Title: Homo sapiens UMPS (Uridine 5'-monophosphate synthase) (entries 1 to 226 of 904)

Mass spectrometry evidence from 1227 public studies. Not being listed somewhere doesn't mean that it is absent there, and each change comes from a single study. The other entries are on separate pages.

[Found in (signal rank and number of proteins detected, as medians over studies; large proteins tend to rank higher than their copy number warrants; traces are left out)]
- soleus muscle; rank 130 of 5800 (1 study)
- NIH:OVCAR-3 cells; rank 210 of 4900 (1 study)
- HEK293T cells (Homo sapiens with Severe acute respiratory syndrome coronavirus 2); rank 280 of 5200 (1 study)
- low-grade serous ovarian cancer cells; rank 270 of 3400 (1 study)
- osteosarcoma cells; rank 390 of 7100 (1 study)
- COR-L24 cells; rank 450 of 8500 (1 study)
- giant cell tumor of bone cells; rank 420 of 7000 (1 study)
- prostate tumor orthograft (Homo sapiens with Mus musculus); rank 290 of 3000 (1 study)
- GSC456 glioblastoma stem cells; rank 490 of 7000 (1 study)
- 1321N1 cells; rank 630 of 11000 (1 study)
- neuroblastoma cells; rank 400 of 3800 (1 study)
- Mast97 cells; rank 600 of 8700 (1 study)
- OVSAHO cells; rank 480 of 5000 (1 study)
- MAST109 cells; rank 660 of 8700 (1 study)
- cervical squamous cell carcinoma cells; rank 560 of 6300 (1 study)
- Huh7 cells (Homo sapiens with SARS coronavirus); rank 590 of 6500 (1 study)
- A673 cells; rank 580 of 5900 (2 studies, 480 to 680)
- urothelial cells (Homo sapiens with BK polyomavirus); rank 660 of 7500 (1 study)
- LM2 cells; rank 660 of 7400 (1 study)
- D283 Med cells; rank 760 of 9600 (1 study)
- 2-cell embryo; rank 620 of 6100 (1 study)
- urothelial cells; rank 690 of 7500 (1 study)
- LS1034 cells; rank 720 of 7900 (1 study)
- NCI-H1568 cells; rank 680 of 7200 (1 study)
- cancer cell lines; rank 700 of 6900 (2 studies, 700 to 710)
- embryonic stem cells; rank 750 of 7200 (5 studies, 570 to 1600)
- 293T cells (Homo sapiens with Severe acute respiratory syndrome coronavirus 2); rank 780 of 7600 (1 study)
- Huh7 cells (Homo sapiens with MERS coronavirus); rank 740 of 6900 (1 study)
- germinal vesicle oocytes; rank 700 of 6000 (1 study)
- KYSE-270 cells; rank 820 of 8300 (1 study)
- A431/CCKBR cells; rank 550 of 3500 (1 study)
- lymphoma cell lines; rank 880 of 9100 (1 study)
- SKM-1 cells; rank 720 of 6000 (1 study)
- Ewing sarcoma xenograft tumors (Homo sapiens with Mus musculus); rank 700 of 5600 (1 study)
- TT cells; rank 850 of 8100 (1 study)
- GP2d cells; rank 750 of 6200 (1 study)
- RC-K8 cells; rank 840 of 7800 (1 study)
- HEL92.1.7 cells; rank 740 of 5800 (1 study)
- OVCAR-3 cells; rank 840 of 7300 (3 studies, 470 to 1400)
- TEX cells; rank 810 of 6800 (1 study)
- EA.hy926 cells; rank 880 of 7900 (2 studies, 730 to 1000)
- LNCaP AI cells; rank 820 of 6700 (1 study)
- SNU-C5 cells (Homo sapiens with Escherichia coli); rank 960 of 9100 (1 study)
- SNU-423 cells; rank 810 of 6600 (1 study)
- HepAD38 cells; rank 670 of 4400 (1 study)
- oocytes; rank 440 of 1900 (1 study)
- osteoblasts; rank 860 of 7100 (1 study)
- WM239A cells; rank 870 of 7200 (1 study)
- SCaBER cells; rank 760 of 5400 (1 study)
- HaCaT cells (Homo sapiens with Human alphaherpesvirus 1); rank 790 of 5800 (1 study)
- HK-2 cells (Homo sapiens with Severe acute respiratory syndrome coronavirus 2); rank 690 of 4300 (1 study)
- 293T cells; rank 770 of 5400 (2 studies, 760 to 770)
- pluripotent stem cells; rank 800 of 5600 (1 study)
- PL-21 cells; rank 810 of 5700 (1 study)
- KCNR cells; rank 1000 of 8700 (1 study)
- MKN45 cells; rank 530 of 2400 (1 study)
- MCF7 and T47D cells; rank 930 of 7400 (1 study)
- Hep3B2.1-7 cells; rank 880 of 6600 (1 study)
- QBI-293 cells; rank 910 of 7000 (1 study)
- UM-UC-3 cells; rank 700 of 4100 (2 studies, 620 to 780)
- A375 cells; rank 840 of 5900 (14 studies, middle half 700 to 1200)
- H1299 cells; rank 940 of 7300 (3 studies, 360 to 1500)
- CHME3 cells; rank 670 of 3800 (1 study)
- Calu-3 cells (Homo sapiens with Severe acute respiratory syndrome coronavirus 2); rank 950 of 7400 (4 studies, 870 to 1300)
- BT-474 cells; rank 840 of 5800 (4 studies, 720 to 1000)
- A1847 cells; rank 740 of 4400 (1 study)
- hematopoietic stem cells; rank 660 of 3500 (1 study)
- SKOV3-IP1 cells; rank 880 of 6300 (1 study)
- MDA-MB-231-LM2 cells; rank 830 of 5600 (1 study)
- HEK293A cells; rank 740 of 4400 (1 study)
- HLE-B3 cells; rank 760 of 4600 (1 study)
- AML cells; rank 860 of 5800 (4 studies, 610 to 3100)
- SIG-M5 cells; rank 870 of 5800 (1 study)
- fibroblasts (Homo sapiens with human cytomegalovirus); rank 930 of 6600 (1 study)
- differentiated neural progenitor cells; rank 880 of 5900 (1 study)
- SNU-C5 cells; rank 1000 of 8000 (1 study)
- KG-1 cells; rank 890 of 6000 (1 study)
- SNU-387 cells; rank 920 of 6300 (2 studies, 230 to 1600)
- SW1463 cells; rank 1100 of 8600 (1 study)
- C-28/I2 cells; rank 720 of 3800 (1 study)
- BT-20 cells; rank 900 of 6000 (2 studies, 760 to 1000)
- THP-1 macrophages (Homo sapiens with Vaccinia virus); rank 990 of 7200 (1 study)
- gastric cancer cell lines; rank 1000 of 7500 (1 study)
- PLB-985 cells; rank 900 of 5900 (1 study)
- A549-ACE2 cells; rank 880 of 5700 (3 studies, 840 to 1400)
- cultured breast cell line; rank 980 of 6900 (1 study)
- OECM-1 cells; rank 960 of 6700 (1 study)
- A549 cells (Homo sapiens with Simian adenovirus Y25 with Severe acute respiratory syndrome coronavirus 2); rank 940 of 6400 (1 study)
- CD34+ hematopoietic stem/progenitor cells; rank 990 of 7000 (1 study)
- A431 cells; rank 930 of 6200 (4 studies, 730 to 1300)
- MM6 cells; rank 910 of 5900 (1 study)
- Caco-2 cells (Homo sapiens with Severe acute respiratory syndrome coronavirus 2); rank 850 of 5100 (4 studies, 600 to 1200)
- renal proximal tubular epithelial cells (Homo sapiens with BK polyomavirus); rank 1000 of 7500 (1 study)
- exocrine pancreas parenchyma; rank 920 of 5900 (1 study)
- SH-SY5Y cells; rank 1000 of 7300 (14 studies, middle half 790 to 1300)
- ME-1 cells; rank 920 of 5800 (1 study)
- SK-MEL-28 cells; rank 1000 of 7000 (2 studies, 790 to 1200)
- induced pluripotent stem cells; rank 1000 of 7200 (19 studies, middle half 890 to 1200)
- HT-29 cells; rank 1000 of 7500 (5 studies, 900 to 1300)
- A549-ACE2 cells (Homo sapiens with Severe acute respiratory syndrome coronavirus 2); rank 920 of 5700 (3 studies, 670 to 1400)
- SW480 cells; rank 990 of 6700 (8 studies, middle half 830 to 1300)
- OCI-AML5 cells; rank 930 of 5900 (1 study)
- skin organoid epidermis; rank 1000 of 7100 (1 study)
- MIA PaCa-2 cells; rank 870 of 5100 (13 studies, middle half 790 to 1100)
- N/TERT keratinocytes; rank 840 of 4700 (1 study)
- MDA-MB-468 cells; rank 910 of 5600 (5 studies, 720 to 1500)
- RKO cells; rank 880 of 5200 (9 studies, middle half 780 to 1100)
- A549-hACE2 cells (Homo sapiens with Severe acute respiratory syndrome coronavirus 2); rank 1000 of 6700 (1 study)
- SUM159PT cells; rank 920 of 5600 (5 studies, 810 to 1200)
- ovarian clear cell carcinoma cells; rank 960 of 6100 (1 study)
- cultured cancer cells; rank 1100 of 8300 (1 study)
- LM3 cells; rank 900 of 5300 (1 study)
- iPSC-derived neuronal cells; rank 1100 of 7600 (1 study)
- A549 cells; rank 980 of 6200 (27 studies, middle half 860 to 1300)
- MFM223 and MDA-MB-231 cells; rank 1000 of 6900 (1 study)
- LS180 cells; rank 1300 of 11000 (1 study)
- renal proximal tubular epithelial cells; rank 1100 of 7500 (1 study)
- MOLT-4 cells; rank 940 of 5600 (2 studies, 920 to 950)
- T-ALL cells; rank 870 of 4800 (2 studies, 850 to 890)
- skeletal muscle fibers; rank 670 of 2800 (2 studies, 200 to 1100)
- EOL-1 cells; rank 960 of 5900 (1 study)
- Mono-Mac-6 cells; rank 970 of 6000 (1 study)
- SET-2 cells; rank 970 of 5900 (1 study)
- A549-hACE2 cells; rank 1000 of 6700 (1 study)
- MKL-1 cells (Homo sapiens with Merkel cell polyomavirus); rank 790 of 3900 (1 study)
- MNT-1 cells; rank 960 of 5800 (2 studies, 530 to 1400)
- RCC4 cells; rank 1000 of 6300 (1 study)
- HCCLM3 cells; rank 970 of 5800 (1 study)
- NT2 cells; rank 990 of 6100 (2 studies, 850 to 1100)
- SD-1 cells; rank 970 of 5700 (1 study)
- H4 cells; rank 920 of 5100 (1 study)
- kidney tubular epithelial cells; rank 1200 of 9200 (1 study)
- T47D cells; rank 840 of 4300 (8 studies, middle half 610 to 1000)
- iPSC-derived cardiac cells; rank 1100 of 6800 (1 study)
- IGROV1 cells; rank 930 of 5200 (1 study)
- embryoid bodies; rank 1100 of 7200 (1 study)
- imBMEP-A cells; rank 770 of 3500 (1 study)
- HCC1937 cells; rank 820 of 4100 (1 study)
- glioma stem cells; rank 1100 of 7000 (3 studies, 840 to 1400)
- SK-MEL-147 cells; rank 1200 of 8000 (1 study)
- organotypic epidermis; rank 1100 of 6700 (1 study)
- HT-1080 cells; rank 920 of 5000 (5 studies, 570 to 1400)
- 1BR3-hTERT cells; rank 1100 of 7400 (1 study)
- U2OS cells; rank 920 of 5000 (19 studies, middle half 720 to 1100)
- BLM cells; rank 1100 of 7700 (1 study)
- A549 cells (Homo sapiens with Influenza A virus); rank 1100 of 7100 (4 studies, 840 to 1800)
- NALM-6 cells; rank 1200 of 8100 (1 study)
- Caco-2 cells; rank 880 of 4500 (7 studies, 600 to 3200)
- NB1 cells; rank 1200 of 8300 (2 studies, 890 to 1500)
- U1 cells (Homo sapiens with Human immunodeficiency virus 1); rank 1100 of 6400 (1 study)
- OKF6/TERT1 cells; rank 850 of 4100 (1 study)
- A549 cells (Homo sapiens with Influenza B virus); rank 960 of 5300 (1 study)
- NCI-H1975 cells; rank 980 of 5500 (2 studies, 760 to 1200)
- NLF cells; rank 790 of 3600 (1 study)
- liver spheroids; rank 1000 of 5900 (1 study)
- Panc-1 cells; rank 1000 of 5600 (8 studies, middle half 680 to 1300)
- A549 cells (Homo sapiens with Severe acute respiratory syndrome coronavirus 2); rank 850 of 4100 (4 studies, 690 to 1100)
- ES-2 cells; rank 940 of 4800 (1 study)
- KM12L4a cells; rank 1000 of 5600 (1 study)
- mesangial cells; rank 1100 of 6800 (1 study)
- SaOS-2 cells; rank 990 of 5400 (2 studies, 780 to 1200)
- ML-2 cells; rank 1000 of 5800 (1 study)
- fibroblasts (Homo sapiens with Murine respirovirus); rank 1200 of 7300 (1 study)
- telencephalic organoids; rank 1000 of 5900 (1 study)
- PNT1A cells; rank 1000 of 5300 (1 study)
- iPSC-derived podocytes; rank 800 of 3400 (1 study)
- HCT116 cells; rank 1000 of 5300 (33 studies, middle half 820 to 1200)
- pancreatic stellate cells; rank 890 of 4200 (1 study)
- THP-1 cells (Homo sapiens with Semliki Forest virus); rank 970 of 4900 (1 study)
- SeAx cells; rank 810 of 3500 (1 study)
- Huh7 cells; rank 1200 of 7200 (11 studies, middle half 990 to 1700)
- Jurkat cells; rank 1000 of 5600 (19 studies, middle half 840 to 1200)
- Expi293F cells; rank 820 of 3400 (1 study)
- HFFF2 cells (Homo sapiens with Human betaherpesvirus 5); rank 1200 of 6800 (1 study)
- HUVEC; rank 1100 of 6500 (5 studies, 580 to 2100)
- bladder cancer cell lines; rank 980 of 4900 (1 study)
- DAOY cells; rank 1100 of 5900 (2 studies)
- MelJuSo cells; rank 1000 of 5000 (2 studies, 890 to 1100)
- trophectoderm-like cells; rank 1300 of 8600 (1 study)
- stem cell-derived cerebral organoids; rank 1000 of 5600 (1 study)
- BT-549 cells; rank 1100 of 5900 (4 studies, 570 to 1800)
- H4 neuroglioma cells; rank 830 of 3500 (1 study)
- C3A cells; rank 830 of 3400 (1 study)
- AMO-1 cells; rank 890 of 3900 (2 studies)
- SiHa cells (Homo sapiens with Human papillomavirus type 16); rank 890 of 3900 (1 study)
- H441 cells; rank 1200 of 7700 (2 studies, 1200 to 1300)
- RS4;11 cells; rank 1100 of 5800 (1 study)
- NCI-H838 cells; rank 800 of 3100 (1 study)
- JSQ-3 cells; rank 820 of 3300 (1 study)
- HepG2 cells; rank 1100 of 5800 (21 studies, middle half 980 to 1300)
- HEK293T cells; rank 1000 of 5200 (47 studies, middle half 850 to 1200)
- Calu-3 cells; rank 1200 of 7400 (2 studies, 1200 to 1300)
- MOLM-13 cells; rank 1000 of 4800 (4 studies, 960 to 1100)
- HFFF-TERT fibroblasts (Homo sapiens with Vaccinia virus); rank 1200 of 6900 (2 studies, 1100 to 1400)
- lentoid bodies; rank 1400 of 8700 (1 study)
- 143B cells; rank 980 of 4500 (1 study)
- lymphoblastoid cells; rank 880 of 3600 (2 studies, 680 to 1100)
- naive pluripotent stem cells; rank 950 of 4300 (1 study)
- MM.1S cells; rank 1100 of 5600 (8 studies, middle half 870 to 1200)
- LUHMES cells; rank 1000 of 4700 (2 studies, 980 to 1000)
- SK-MEL-2 cells; rank 1200 of 6600 (1 study)
- bone marrow mesenchymal stem cells; rank 1100 of 5500 (2 studies, 620 to 1600)
- iPSC-derived myoblasts; rank 1100 of 5700 (1 study)
- limbal epithelial stem cells; rank 940 of 4100 (1 study)
- hESC-derived organoids; rank 1200 of 7200 (1 study)
- HFFF-TERT fibroblasts; rank 1200 of 6900 (2 studies, 1100 to 1400)
- NUGC-4 cells; rank 710 of 2300 (1 study)
- CCRF-CEM cells; rank 890 of 3600 (1 study)
- placenta barrier model; rank 1200 of 7000 (1 study)
- HAP1 cells; rank 1200 of 7000 (12 studies, middle half 810 to 1400)
- KM12SM cells; rank 1200 of 6700 (1 study)
- MRC-5 cells; rank 1000 of 4700 (2 studies, 720 to 1300)
- MCF-7 cells; rank 980 of 4400 (34 studies, middle half 720 to 1300)
- KM12C cells; rank 1200 of 6800 (1 study)
- SQ20B cells; rank 850 of 3200 (1 study)
- medulloblastoma tumor; rank 1400 of 8300 (1 study)
- low-grade serous ovarian carcinoma cell lines; rank 1100 of 5500 (1 study)
- mobilized peripheral blood CD34+ cells; rank 1400 of 8300 (1 study)
- glioblastoma cells; rank 1200 of 6400 (5 studies, 770 to 2300)
- SU-DIPGXIII cells; rank 770 of 2600 (1 study)
- OE19 cells; rank 860 of 3200 (1 study)
- KG-1a cells; rank 1200 of 6000 (1 study)
- PSN1 cells; rank 1400 of 8900 (1 study)
- OE33 cells; rank 1000 of 4600 (2 studies, 940 to 1100)
- GAMG cells; rank 1300 of 7000 (2 studies, 1200 to 1400)
- BxPC-3 cells; rank 880 of 3300 (3 studies, 870 to 1100)